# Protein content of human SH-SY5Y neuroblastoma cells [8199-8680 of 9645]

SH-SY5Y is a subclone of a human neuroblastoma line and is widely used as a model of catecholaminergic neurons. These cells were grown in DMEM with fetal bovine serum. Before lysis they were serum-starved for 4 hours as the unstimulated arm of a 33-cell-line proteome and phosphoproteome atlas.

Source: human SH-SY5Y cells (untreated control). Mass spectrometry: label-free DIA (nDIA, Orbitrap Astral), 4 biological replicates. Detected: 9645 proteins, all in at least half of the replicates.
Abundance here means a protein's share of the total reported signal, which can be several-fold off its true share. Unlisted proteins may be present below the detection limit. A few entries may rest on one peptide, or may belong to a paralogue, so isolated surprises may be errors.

Rank	Gene name	Description	Share (ppm)
8199	LCOR	Ligand-dependent corepressor	3.8
8200	NXT2	NTF2-related export protein 2	3.8
8201	CLCN5	H(+)/Cl(-) exchange transporter 5	3.8
8202	SDK1	Protein sidekick-1	3.8
8203	CHIC2	Cysteine-rich hydrophobic domain-containing protein 2	3.8
8204	NAALAD2	N-acetylated-alpha-linked acidic dipeptidase 2	3.8
8205	MAML3	Mastermind-like protein 3	3.8
8206	LOX	Protein-lysine 6-oxidase	3.8
8207	COQ4	Ubiquinone biosynthesis protein COQ4 homolog, mitochondrial	3.7
8208	CPXM1	Probable carboxypeptidase X1	3.7
8209	TRAF7	E3 ubiquitin-protein ligase TRAF7	3.7
8210	ADAT2	tRNA-specific adenosine deaminase 2	3.7
8211	CCDC186	Coiled-coil domain-containing protein 186	3.7
8212	RAD54L	DNA repair and recombination protein RAD54-like	3.7
8213	ZNF317	Zinc finger protein 317	3.7
8214	METTL8	tRNA N(3)-cytidine methyltransferase METTL8, mitochondrial	3.7
8215	CEP63	Centrosomal protein of 63 kDa	3.7
8216	TMTC4	Protein O-mannosyl-transferase TMTC4	3.7
8217	ZRANB3	DNA annealing helicase and endonuclease ZRANB3	3.7
8218	SHQ1	Protein SHQ1 homolog	3.7
8219	PLPP7	Inactive phospholipid phosphatase 7	3.7
8220	POC1A	POC1 centriolar protein homolog A	3.7
8221	GRK5	G protein-coupled receptor kinase 5	3.7
8222	BCAR3	Breast cancer anti-estrogen resistance protein 3	3.7
8223	KLHL20	Kelch-like protein 20	3.7
8224	STS	Steryl-sulfatase	3.7
8225	ZNF791	Zinc finger protein 791	3.7
8226	OTUB2	Ubiquitin thioesterase OTUB2	3.7
8227	C2CD4C	C2 calcium-dependent domain-containing protein 4C	3.7
8228	PLXNA3	Plexin-A3	3.7
8229	ABHD17B	Alpha/beta hydrolase domain-containing protein 17B	3.7
8230	FAM222B	Protein FAM222B	3.7
8231	NECTIN3	Nectin-3	3.7
8232	DEPDC1B	DEP domain-containing protein 1B	3.7
8233	KATNIP	Katanin-interacting protein	3.7
8234	CCDC9B	Coiled-coil domain-containing protein 9B	3.7
8235	TET1	Methylcytosine dioxygenase TET1	3.7
8236	AMD1	S-adenosylmethionine decarboxylase proenzyme	3.7
8237	TK2	Thymidine kinase 2, mitochondrial	3.7
8238	TMUB2	Transmembrane and ubiquitin-like domain-containing protein 2	3.7
8239	JUN	Transcription factor Jun	3.7
8240	FRS2	Fibroblast growth factor receptor substrate 2	3.7
8241	CCDC167	Coiled-coil domain-containing protein 167	3.7
8242	TTC33	Tetratricopeptide repeat protein 33	3.7
8243	ADAMTS4	A disintegrin and metalloproteinase with thrombospondin motifs 4	3.6
8244	LHFPL4	LHFPL tetraspan subfamily member 4 protein	3.6
8245	ZNF408	Zinc finger protein 408	3.6
8246	ENDOV	Endonuclease V	3.6
8247	TMEM231	Transmembrane protein 231	3.6
8248	IRF6	Interferon regulatory factor 6	3.6
8249	PEDS1	Plasmanylethanolamine desaturase 1	3.6
8250	ZNF625	Zinc finger protein 625	3.6
8251	HYCC2	Hyccin 2	3.6
8252	FAM241A	Uncharacterized protein FAM241A	3.6
8253	ZNF653	Zinc finger protein 653	3.6
8254	MYT1	Myelin transcription factor 1	3.6
8255	CTXN1	Cortexin-1	3.6
8256	PPARD	Peroxisome proliferator-activated receptor delta	3.6
8257	ZNF595	Zinc finger protein 595	3.6
8258	N4BP2L1	NEDD4-binding protein 2-like 1	3.6
8259	FAM193B	Protein FAM193B	3.6
8260	TBCCD1	TBCC domain-containing protein 1	3.6
8261	ZNF423	Zinc finger protein 423	3.6
8262	MED7	Mediator of RNA polymerase II transcription subunit 7	3.6
8263	GAS2L1	GAS2-like protein 1	3.6
8264	ZSWIM1	Zinc finger SWIM domain-containing protein 1	3.6
8265	SLC38A9	Neutral amino acid transporter 9	3.6
8266	ZNF443	Zinc finger protein 443	3.6
8267	ZNF688	Zinc finger protein 688	3.6
8268	ZNF184	Zinc finger protein 184	3.6
8269	KIAA0753	Protein moonraker	3.6
8270	GPCPD1	Glycerophosphocholine phosphodiesterase GPCPD1	3.6
8271	DLX6	Homeobox protein DLX-6	3.6
8272	NLGN3	Neuroligin-3	3.6
8273	HYKK	Hydroxylysine kinase	3.6
8274	FAM161A	Protein FAM161A	3.6
8275	EIF4E3	Eukaryotic translation initiation factor 4E type 3	3.6
8276	ABRAXAS1	BRCA1-A complex subunit Abraxas 1	3.6
8277	DLL3	Delta-like protein 3	3.5
8278	EMC9	ER membrane protein complex subunit 9	3.5
8279	TMEM67	Meckelin	3.5
8280	SARAF	Store-operated calcium entry-associated regulatory factor	3.5
8281	AMOTL2	Angiomotin-like protein 2	3.5
8282	KCTD2	BTB/POZ domain-containing protein KCTD2	3.5
8283	NDUFC1	NADH dehydrogenase [ubiquinone] 1 subunit C1, mitochondrial	3.5
8284	ADAMTS13	A disintegrin and metalloproteinase with thrombospondin motifs 13	3.5
8285	DUSP16	Dual specificity protein phosphatase 16	3.5
8286	TCF7L2	Transcription factor 7-like 2	3.5
8287	LZTS2	Leucine zipper putative tumor suppressor 2	3.5
8288	PABIR1	PPP2R1A-PPP2R2A-interacting phosphatase regulator 1	3.5
8289	LAYN	Layilin	3.5
8290	MID1IP1	Mid1-interacting protein 1	3.5
8291	PPP1R16A	Protein phosphatase 1 regulatory subunit 16A	3.5
8292	TPST2	Protein-tyrosine sulfotransferase 2	3.5
8293	CCDC144CP	Putative coiled-coil domain-containing protein 144C	3.5
8294	APH1B	Gamma-secretase subunit APH-1B	3.5
8295	HOXC6	Homeobox protein Hox-C6	3.5
8296	AP5M1	AP-5 complex subunit mu-1	3.5
8297	PHETA2	Sesquipedalian-2	3.5
8298	HELB	DNA helicase B	3.5
8299	ST3GAL4	CMP-N-acetylneuraminate-beta-galactosamide-alpha-2,3-sialyltransferase 4	3.5
8300	YY1AP1	YY1-associated protein 1	3.5
8301	ZHX1-C8orf76	Zinc fingers and homeoboxes protein 1, isoform 2	3.5
8302	MAST1	Microtubule-associated serine/threonine-protein kinase 1	3.5
8303	ZFAND3	AN1-type zinc finger protein 3	3.5
8304	CEP20	Centrosomal protein 20	3.5
8305	USP31	Ubiquitin carboxyl-terminal hydrolase 31	3.5
8306	EIF2AK1	Eukaryotic translation initiation factor 2-alpha kinase 1	3.5
8307	MSANTD4	Myb/SANT-like DNA-binding domain-containing protein 4	3.5
8308	FBXW8	F-box/WD repeat-containing protein 8	3.5
8309	CLK1	Dual specificity protein kinase CLK1	3.5
8310	CMTM4	CKLF-like MARVEL transmembrane domain-containing protein 4	3.5
8311	RBL1	Retinoblastoma-like protein 1	3.5
8312	TMEM185B	Transmembrane protein 185B	3.5
8313	FANCF	Fanconi anemia group F protein	3.5
8314	ZNF354B	Zinc finger protein 354B	3.5
8315	HASPIN	Serine/threonine-protein kinase haspin	3.5
8316	ABHD4	(Lyso)-N-acylphosphatidylethanolamine lipase	3.5
8317	TPCN1	Two pore channel protein 1	3.4
8318	CNKSR2	Connector enhancer of kinase suppressor of ras 2	3.4
8319	LRP4	Low-density lipoprotein receptor-related protein 4	3.4
8320	CAMKK1	Calcium/calmodulin-dependent protein kinase kinase 1	3.4
8321	ZNF354A	Zinc finger protein 354A	3.4
8322	SLC7A6OS	Probable RNA polymerase II nuclear localization protein SLC7A6OS	3.4
8323	CERS4	Ceramide synthase 4	3.4
8324	LEPROTL1	Leptin receptor overlapping transcript-like 1	3.4
8325	PHF13	PHD finger protein 13	3.4
8326	SENP2	Sentrin-specific protease 2	3.4
8327	CDK11A	Cyclin-dependent kinase 11A	3.4
8328	VIP	VIP peptides	3.4
8329	NAV3	Neuron navigator 3	3.4
8330	ZNF652	Zinc finger protein 652	3.4
8331	KCTD21	BTB/POZ domain-containing protein KCTD21	3.4
8332	ADCK1	AarF domain-containing protein kinase 1	3.4
8333	TTC3	E3 ubiquitin-protein ligase TTC3	3.4
8334	MSANTD3	Myb/SANT-like DNA-binding domain-containing protein 3	3.4
8335	ZNF775	Zinc finger protein 775	3.4
8336	CRAMP1	Protein cramped-like	3.4
8337	HSPG2	Basement membrane-specific heparan sulfate proteoglycan core protein	3.4
8338	WNK3	Serine/threonine-protein kinase WNK3	3.4
8339	TMEM248	Transmembrane protein 248	3.4
8340	CEP57	Centrosomal protein of 57 kDa	3.4
8341	AGRN	Agrin	3.4
8342	DEPDC1	DEP domain-containing protein 1A	3.4
8343	ZNF320	Zinc finger protein 320	3.4
8344	SLC12A5	Solute carrier family 12 member 5	3.4
8345	TEAD4	Transcriptional enhancer factor TEF-3	3.4
8346	AOC1	Diamine oxidase [copper-containing]	3.4
8347	PLCD4	1-phosphatidylinositol 4,5-bisphosphate phosphodiesterase delta-4	3.4
8348	INO80B	INO80 complex subunit B	3.4
8349	MINDY1	Ubiquitin carboxyl-terminal hydrolase MINDY-1	3.4
8350	ABCD2	ATP-binding cassette sub-family D member 2	3.4
8351	CCDC152	Coiled-coil domain-containing protein 152	3.4
8352	TGIF1	Homeobox protein TGIF1	3.4
8353	PLEKHF1	Pleckstrin homology domain-containing family F member 1	3.3
8354	ARL5A	ADP-ribosylation factor-like protein 5A	3.3
8355	TGFBI	Transforming growth factor-beta-induced protein ig-h3	3.3
8356	GPSM2	G-protein-signaling modulator 2	3.3
8357	R3HDM2	R3H domain-containing protein 2	3.3
8358	MKNK1	MAP kinase-interacting serine/threonine-protein kinase 1	3.3
8359	ZNF302	Zinc finger protein 302	3.3
8360	ORMDL3	ORM1-like protein 3	3.3
8361	SLC35C2	Solute carrier family 35 member C2	3.3
8362	PGBD3	PiggyBac transposable element-derived protein 3	3.3
8363	MAGI2	Membrane-associated guanylate kinase, WW and PDZ domain-containing protein 2	3.3
8364	GPRC5B	G-protein coupled receptor family C group 5 member B	3.3
8365	PAGR1	PAXIP1-associated glutamate-rich protein 1	3.3
8366	VCPKMT	Protein N-lysine methyltransferase METTL21D	3.3
8367	SLC29A3	Equilibrative nucleoside transporter 3	3.3
8368	SCNM1	Sodium channel modifier 1	3.3
8369	ZFAND5	AN1-type zinc finger protein 5	3.3
8370	NLGN4X	Neuroligin-4, X-linked	3.3
8371	BMPR1B	Bone morphogenetic protein receptor type-1B	3.3
8372	STARD4	StAR-related lipid transfer protein 4	3.3
8373	TMEM62	Transmembrane protein 62	3.3
8374	PGBD2	PiggyBac transposable element-derived protein 2	3.3
8375	SLX4IP	Protein SLX4IP	3.3
8376	FAM219B	Protein FAM219B	3.3
8377	CNTROB	Centrobin	3.3
8378	MBTPS1	Membrane-bound transcription factor site-1 protease	3.3
8379	MLH3	DNA mismatch repair protein Mlh3	3.3
8380	JRKL	Jerky protein homolog-like	3.3
8381	TAF13	Transcription initiation factor TFIID subunit 13	3.3
8382	ADCY3	Adenylate cyclase type 3	3.3
8383	LCORL	Ligand-dependent nuclear receptor corepressor-like protein	3.3
8384	FBXO46	F-box only protein 46	3.3
8385	UBXN2B	UBX domain-containing protein 2B	3.3
8386	HPCAL4	Hippocalcin-like protein 4	3.3
8387	PLK4	Serine/threonine-protein kinase PLK4	3.3
8388	EFNA5	Ephrin-A5	3.3
8389	TMEM219	Insulin-like growth factor-binding protein 3 receptor	3.3
8390	PIPSL	Putative PIP5K1A and PSMD4-like protein	3.3
8391	MBLAC1	Metallo-beta-lactamase domain-containing protein 1	3.3
8392	ST8SIA2	Alpha-2,8-sialyltransferase 8B	3.3
8393	ARL13B	ADP-ribosylation factor-like protein 13B	3.3
8394	GPANK1	G patch domain and ankyrin repeat-containing protein 1	3.3
8395	JMJD7	Bifunctional peptidase and (3S)-lysyl hydroxylase JMJD7	3.3
8396	SETD9	SET domain-containing protein 9	3.3
8397	PIGN	GPI ethanolamine phosphate transferase 1	3.3
8398	RGPD2	RANBP2-like and GRIP domain-containing protein 2	3.3
8399	SHC3	SHC-transforming protein 3	3.3
8400	RGPD5	RANBP2-like and GRIP domain-containing protein 5/6	3.2
8401	B4GALT4	Beta-1,4-galactosyltransferase 4	3.2
8402	ZBTB41	Zinc finger and BTB domain-containing protein 41	3.2
8403	STAC	SH3 and cysteine-rich domain-containing protein	3.2
8404	HERPUD2	Homocysteine-responsive endoplasmic reticulum-resident ubiquitin-like domain member 2 protein	3.2
8405	ADGRA2	Adhesion G protein-coupled receptor A2	3.2
8406	ZNF71	Endothelial zinc finger protein induced by tumor necrosis factor alpha	3.2
8407	ACVR1B	Activin receptor type-1B	3.2
8408	PGAP2	Acyltransferase PGAP2	3.2
8409	PDP2	[Pyruvate dehydrogenase [acetyl-transferring]]-phosphatase 2, mitochondrial	3.2
8410	TSC22D2	TSC22 domain family protein 2	3.2
8411	SERPING1	Plasma protease C1 inhibitor	3.2
8412	RFWD3	E3 ubiquitin-protein ligase RFWD3	3.2
8413	WDSUB1	WD repeat, SAM and U-box domain-containing protein 1	3.2
8414	STARD3	StAR-related lipid transfer protein 3	3.2
8415	ITPKB	Inositol-trisphosphate 3-kinase B	3.2
8416	PIK3R3	Phosphatidylinositol 3-kinase regulatory subunit gamma	3.2
8417	TRMT10B	tRNA methyltransferase 10 homolog B	3.2
8418	SNX16	Sorting nexin-16	3.2
8419	APBB2	Amyloid beta precursor protein binding family B member 2	3.2
8420	RECK	Reversion-inducing cysteine-rich protein with Kazal motifs	3.2
8421	FAAP20	Fanconi anemia core complex-associated protein 20	3.2
8422	RUSC1	AP-4 complex accessory subunit RUSC1	3.2
8423	MRNIP	MRN complex-interacting protein	3.2
8424	CRYL1	Lambda-crystallin homolog	3.2
8425	NAT9	Alpha/beta-tubulin-N-acetyltransferase 9	3.2
8426	INTS6L	Integrator complex subunit 6-like	3.2
8427	CDK18	Cyclin-dependent kinase 18	3.2
8428	DCAF12	DDB1- and CUL4-associated factor 12	3.2
8429	BMPR1A	Bone morphogenetic protein receptor type-1A	3.2
8430	ANKRD45	Ankyrin repeat domain-containing protein 45	3.2
8431	ZNF594	Zinc finger protein 594	3.2
8432	NT5C1A	Cytosolic 5'-nucleotidase 1A	3.2
8433	ZNF524	Zinc finger protein 524	3.2
8434	CFLAR	CASP8 and FADD-like apoptosis regulator	3.2
8435	ZNF430	Zinc finger protein 430	3.2
8436	ZNF114	Zinc finger protein 114	3.1
8437	ZNF350	Zinc finger protein 350	3.1
8438	RPGR	X-linked retinitis pigmentosa GTPase regulator	3.1
8439	ALKBH1	Nucleic acid dioxygenase ALKBH1	3.1
8440	NR2F1	COUP transcription factor 1	3.1
8441	TNXB	Tenascin-X	3.1
8442	CCNQ	Cyclin-Q	3.1
8443	PAQR8	Membrane progestin receptor beta	3.1
8444	ZNF518B	Zinc finger protein 518B	3.1
8445	DYRK2	Dual specificity tyrosine-phosphorylation-regulated kinase 2	3.1
8446	ENTR1	Endosome-associated-trafficking regulator 1	3.1
8447	ARMCX4	Armadillo repeat-containing X-linked protein 4	3.1
8448	KRT5	Keratin, type II cytoskeletal 5	3.1
8449	PTPRM	Receptor-type tyrosine-protein phosphatase mu	3.1
8450	EEF1AKMT1	EEF1A lysine methyltransferase 1	3.1
8451	BMAL1	Basic helix-loop-helix ARNT-like protein 1	3.1
8452	CDK20	Cyclin-dependent kinase 20	3.1
8453	AP5B1	AP-5 complex subunit beta-1	3.1
8454	CCDC28A	Coiled-coil domain-containing protein 28A	3.1
8455	CSRNP2	Cysteine/serine-rich nuclear protein 2	3.1
8456	ZNF835	Zinc finger protein 835	3.1
8457	ATP13A2	Polyamine-transporting ATPase 13A2	3.1
8458	SH2B2	SH2B adapter protein 2	3.1
8459	ZNF7	Zinc finger protein 7	3.1
8460	DPH3	Diphthamide biosynthesis protein 3	3.1
8461	IDS	Iduronate 2-sulfatase	3.1
8462	RCBTB1	RCC1 and BTB domain-containing protein 1	3.1
8463	ELK3	ETS domain-containing protein Elk-3	3.1
8464	ATF6	Cyclic AMP-dependent transcription factor ATF-6 alpha	3.1
8465	ZDHHC4	Palmitoyltransferase ZDHHC4	3.1
8466	LRFN3	Leucine-rich repeat and fibronectin type-III domain-containing protein 3	3.1
8467	BACH2	Transcription regulator protein BACH2	3.1
8468	AXIN1	Axin-1	3.1
8469	SLC4A8	Electroneutral sodium bicarbonate exchanger 1	3.1
8470	PURG	Purine-rich element-binding protein gamma	3.1
8471	MOSPD3	Motile sperm domain-containing protein 3	3.1
8472	PDE2A	cGMP-dependent 3',5'-cyclic phosphodiesterase	3.1
8473	SUCO	SUN domain-containing ossification factor	3.1
8474	MIDN	Midnolin	3.1
8475	ZNF827	Zinc finger protein 827	3.1
8476	ZC3H12C	Probable ribonuclease ZC3H12C	3.1
8477	FGFR1	Fibroblast growth factor receptor 1	3.1
8478	TROAP	Tastin	3.1
8479	TTBK1	Tau-tubulin kinase 1	3.1
8480	DTX1	E3 ubiquitin-protein ligase DTX1	3.1
8481	ADSS1	Adenylosuccinate synthetase isozyme 1	3.1
8482	LUM	Lumican	3.1
8483	PJA2	E3 ubiquitin-protein ligase Praja-2	3.1
8484	ZNF611	Zinc finger protein 611	3.1
8485	SBK1	Serine/threonine-protein kinase SBK1	3.1
8486	RTKN2	Rhotekin-2	3.1
8487	HMGCR	3-hydroxy-3-methylglutaryl-coenzyme A reductase	3.1
8488	ZXDC	Zinc finger protein ZXDC	3.1
8489	DIPK1A	Divergent protein kinase domain 1A	3.1
8490	LRRC8B	Volume-regulated anion channel subunit LRRC8B	3.1
8491	CELSR3	Cadherin EGF LAG seven-pass G-type receptor 3	3
8492	DCUN1D3	DCN1-like protein 3	3
8493	SPIDR	DNA repair-scaffolding protein	3
8494	PARD6A	Partitioning defective 6 homolog alpha	3
8495	PNMA8A	Paraneoplastic antigen-like protein 8A	3
8496	METTL4	N(6)-adenine-specific methyltransferase METTL4	3
8497	IQCE	IQ domain-containing protein E	3
8498	ZNRF1	E3 ubiquitin-protein ligase ZNRF1	3
8499	ZNF664	Zinc finger protein 664	3
8500	PDE9A	High affinity cGMP-specific 3',5'-cyclic phosphodiesterase 9A	3
8501	PELI1	E3 ubiquitin-protein ligase pellino homolog 1	3
8502	NPL	N-acetylneuraminate lyase	3
8503	RGS19	Regulator of G-protein signaling 19	3
8504	FUNDC1	FUN14 domain-containing protein 1	3
8505	OXLD1	Oxidoreductase-like domain-containing protein 1	3
8506	ZNF850	Zinc finger protein 850	3
8507	KCNJ8	ATP-sensitive inward rectifier potassium channel 8	3
8508	NR4A3	Nuclear receptor subfamily 4 group A member 3	3
8509	DOC2B	Double C2-like domain-containing protein beta	3
8510	PRELID1	PRELI domain-containing protein 1, mitochondrial	3
8511	ZCCHC2	Zinc finger CCHC domain-containing protein 2	3
8512	ANGEL1	Protein angel homolog 1	3
8513	DONSON	Protein downstream neighbor of Son	3
8514	MPND	MPN domain-containing protein	3
8515	NADK	NAD kinase	3
8516	CMC4	Cx9C motif-containing protein 4	3
8517	CLOCK	Circadian locomoter output cycles protein kaput	3
8518	TUB	Tubby protein homolog	3
8519	PTOV1	Prostate tumor-overexpressed gene 1 protein	3
8520	BTG3	Protein BTG3	3
8521	MEA1	Male-enhanced antigen 1	3
8522	TRERF1	Transcriptional-regulating factor 1	3
8523	TMTC2	Protein O-mannosyl-transferase TMTC2	3
8524	LCA5	Lebercilin	3
8525	N4BP2L2	NEDD4-binding protein 2-like 2	3
8526	ZNF853	Zinc finger protein 853	3
8527	MEF2C	Myocyte-specific enhancer factor 2C	3
8528	ORMDL2	ORM1-like protein 2	3
8529	MAPK11	Mitogen-activated protein kinase 11	3
8530	GAL3ST3	Galactose-3-O-sulfotransferase 3	3
8531	RBL2	Retinoblastoma-like protein 2	3
8532	C1orf21	Uncharacterized protein C1orf21	2.9
8533	RNF168	E3 ubiquitin-protein ligase RNF168	2.9
8534	OGFOD2	2-oxoglutarate and iron-dependent oxygenase domain-containing protein 2	2.9
8535	ZC3H6	Zinc finger CCCH domain-containing protein 6	2.9
8536	GGNBP2	Gametogenetin-binding protein 2	2.9
8537	SDHAF2	Succinate dehydrogenase assembly factor 2, mitochondrial	2.9
8538	BSN	Protein bassoon	2.9
8539	RNF149	E3 ubiquitin-protein ligase RNF149	2.9
8540	THAP3	THAP domain-containing protein 3	2.9
8541	ITGA9	Integrin alpha-9	2.9
8542	SETD6	N-lysine methyltransferase SETD6	2.9
8543	ZNF597	Zinc finger protein 597	2.9
8544	TUSC1	Tumor suppressor candidate gene 1 protein	2.9
8545	CLDN12	Claudin-12	2.9
8546	LMBRD1	Lysosomal cobalamin transport escort protein LMBD1	2.9
8547	SPATA2	Spermatogenesis-associated protein 2	2.9
8548	TMEM39B	Transmembrane protein 39B	2.9
8549	ANTKMT	Adenine nucleotide translocase lysine N-methyltransferase	2.9
8550	PAK5	Serine/threonine-protein kinase PAK 5	2.9
8551	GYG2	Glycogenin-2	2.9
8552	LNX2	Ligand of Numb protein X 2	2.9
8553	SMIM13	Small integral membrane protein 13	2.9
8554	ZNF260	Zinc finger protein 260	2.9
8555	EPHB3	Ephrin type-B receptor 3	2.9
8556	HEXD	Hexosaminidase D	2.9
8557	TMEM120B	Transmembrane protein 120B	2.9
8558	ACVR2B	Activin receptor type-2B	2.9
8559	CHSY3	Chondroitin sulfate synthase 3	2.9
8560	COLGALT2	Procollagen galactosyltransferase 2	2.9
8561	PTPDC1	Protein tyrosine phosphatase domain-containing protein 1	2.9
8562	CTDSPL	CTD small phosphatase-like protein	2.9
8563	TIGD2	Tigger transposable element-derived protein 2	2.9
8564	FBXW5	F-box/WD repeat-containing protein 5	2.9
8565	ZC3H3	Zinc finger CCCH domain-containing protein 3	2.9
8566	PREX2	Phosphatidylinositol 3,4,5-trisphosphate-dependent Rac exchanger 2 protein	2.9
8567	FAM185A	Protein FAM185A	2.9
8568	TMEM175	Endosomal/lysosomal proton channel TMEM175	2.9
8569	GXYLT2	Glucoside xylosyltransferase 2	2.9
8570	MTRF1L	Peptide chain release factor 1-like, mitochondrial	2.9
8571	RUNDC1	RUN domain-containing protein 1	2.9
8572	ZNF852	Zinc finger protein 852	2.9
8573	STARD10	START domain-containing protein 10	2.9
8574	RGS7	Regulator of G-protein signaling 7	2.9
8575	SMPD3	Sphingomyelin phosphodiesterase 3	2.9
8576	APC2	Adenomatous polyposis coli protein 2	2.9
8577	SLC36A4	Neutral amino acid uniporter 4	2.9
8578	NYAP2	Neuronal tyrosine-phosphorylated phosphoinositide-3-kinase adapter 2	2.9
8579	SLC25A26	Mitochondrial S-adenosylmethionine carrier protein	2.9
8580	SMIM10L1	Small integral membrane protein 10-like protein 1	2.9
8581	FOXN3	Forkhead box protein N3	2.9
8582	SLC35E2B	Solute carrier family 35 member E2B	2.9
8583	MAN2B2	Epididymis-specific alpha-mannosidase	2.8
8584	UBOX5	RING finger protein 37	2.8
8585	JTB	Protein JTB	2.8
8586	CGRRF1	Cell growth regulator with RING finger domain protein 1	2.8
8587	ZMAT3	Zinc finger matrin-type protein 3	2.8
8588	PRMT2	Protein arginine N-methyltransferase 2	2.8
8589	THAP9	DNA transposase THAP9	2.8
8590	CERS1	Ceramide synthase 1	2.8
8591	FAM184B	Protein FAM184B	2.8
8592	ZFP30	Zinc finger protein 30 homolog	2.8
8593	ZNF160	Zinc finger protein 160	2.8
8594	PCDHB9	Protocadherin beta-9	2.8
8595	ZGRF1	5'-3' DNA helicase ZGRF1	2.8
8596	LRFN4	Leucine-rich repeat and fibronectin type-III domain-containing protein 4	2.8
8597	MLX	Max-like protein X	2.8
8598	KITLG	Kit ligand	2.8
8599	HECA	Headcase protein homolog	2.8
8600	TUBA8	Tubulin alpha-8 chain	2.8
8601	ZNF331	Zinc finger protein 331	2.8
8602	ASB7	Ankyrin repeat and SOCS box protein 7	2.8
8603	GBP4	Guanylate-binding protein 4	2.8
8604	DYNC1I1	Cytoplasmic dynein 1 intermediate chain 1	2.8
8605	ZBTB5	Zinc finger and BTB domain-containing protein 5	2.8
8606	UBE2F	NEDD8-conjugating enzyme UBE2F	2.8
8607	NHS	Actin remodeling regulator NHS	2.8
8608	ZFP90	Zinc finger protein 90 homolog	2.8
8609	CDC42EP2	Cdc42 effector protein 2	2.8
8610	AMACR	Alpha-methylacyl-CoA racemase	2.8
8611	ZNF669	Zinc finger protein 669	2.8
8612	SOCS6	Suppressor of cytokine signaling 6	2.8
8613	ARMC7	Armadillo repeat-containing protein 7	2.8
8614	SPIRE2	Protein spire homolog 2	2.8
8615	NRP1	Neuropilin-1	2.8
8616	SUMO3	Small ubiquitin-related modifier 3	2.8
8617	PLPPR4	Phospholipid phosphatase-related protein type 4	2.8
8618	SAYSD1	SAYSvFN domain-containing protein 1	2.8
8619	MDM1	Nuclear protein MDM1	2.8
8620	PROM1	Prominin-1	2.8
8621	RFX2	DNA-binding protein RFX2	2.8
8622	ZNF709	Zinc finger protein 709	2.8
8623	ZNF142	Zinc finger protein 142	2.8
8624	ZNF174	Zinc finger protein 174	2.8
8625	ATG14	Beclin 1-associated autophagy-related key regulator	2.8
8626	SLC18A1	Chromaffin granule amine transporter	2.8
8627	ZNF250	Zinc finger protein 250	2.7
8628	SNAPC2	snRNA-activating protein complex subunit 2	2.7
8629	ZNF672	Zinc finger protein 672	2.7
8630	FAM200A	Protein FAM200A	2.7
8631	ACAN	Aggrecan core protein	2.7
8632	SFR1	Swi5-dependent recombination DNA repair protein 1 homolog	2.7
8633	KIF26A	Kinesin-like protein KIF26A	2.7
8634	COP1	E3 ubiquitin-protein ligase COP1	2.7
8635	CEP162	Centrosomal protein of 162 kDa	2.7
8636	BTBD10	BTB/POZ domain-containing protein 10	2.7
8637	CEP15	Centrosomal protein 15	2.7
8638	PIGB	GPI alpha-1,2-mannosyltransferase 3	2.7
8639	RAB15	Ras-related protein Rab-15	2.7
8640	ETS1	Protein C-ets-1	2.7
8641	ZNF529	Zinc finger protein 529	2.7
8642	ENC1	Ectoderm-neural cortex protein 1	2.7
8643	POTEF	POTE ankyrin domain family member F	2.7
8644	TMEM178B	Transmembrane protein 178B	2.7
8645	PMS2P11	Putative postmeiotic segregation increased 2-like protein 11	2.7
8646	C15orf39	Uncharacterized protein C15orf39	2.7
8647	IMMP1L	Mitochondrial inner membrane protease subunit 1	2.7
8648	TIGD5	Tigger transposable element-derived protein 5	2.7
8649	TRAIP	E3 ubiquitin-protein ligase TRAIP	2.7
8650	RNF41	E3 ubiquitin-protein ligase NRDP1	2.7
8651	KATNBL1	KATNB1-like protein 1	2.7
8652	EOLA1	Protein EOLA1	2.7
8653	SIDT2	SID1 transmembrane family member 2	2.7
8654	RAB31	Ras-related protein Rab-31	2.7
8655	DOP1A	Protein DOP1A	2.7
8656	VWF	von Willebrand factor	2.7
8657	ZNF100	Zinc finger protein 100	2.7
8658	WDFY2	WD repeat and FYVE domain-containing protein 2	2.7
8659	NICN1	Nicolin-1	2.7
8660	LBH	Protein LBH	2.7
8661	TTC31	Tetratricopeptide repeat protein 31	2.7
8662	SNX32	Sorting nexin-32	2.7
8663	SPIN3	Spindlin-3	2.7
8664	CABLES2	CDK5 and ABL1 enzyme substrate 2	2.7
8665	EML6	Echinoderm microtubule-associated protein-like 6	2.7
8666	RAB3B	Ras-related protein Rab-3B	2.7
8667	FBXO25	F-box only protein 25	2.7
8668	SLC10A4	Sodium/bile acid cotransporter 4	2.7
8669	SLC26A11	Sodium-independent sulfate anion transporter	2.7
8670	SHOX2	Short stature homeobox protein 2	2.7
8671	CYB5D2	Neuferricin	2.7
8672	ZMYM6	Zinc finger MYM-type protein 6	2.7
8673	RTL5	Retrotransposon Gag-like protein 5	2.7
8674	FAM221A	Protein FAM221A	2.7
8675	MPPED2	Metallophosphoesterase MPPED2	2.7
8676	LRRC49	Leucine-rich repeat-containing protein 49	2.7
8677	RNF26	E3 ubiquitin-protein ligase RNF26	2.6
8678	PIANP	PILR alpha-associated neural protein	2.6
8679	RNF10	E3 ubiquitin-protein ligase RNF10	2.6
8680	NEK2	Serine/threonine-protein kinase Nek2	2.6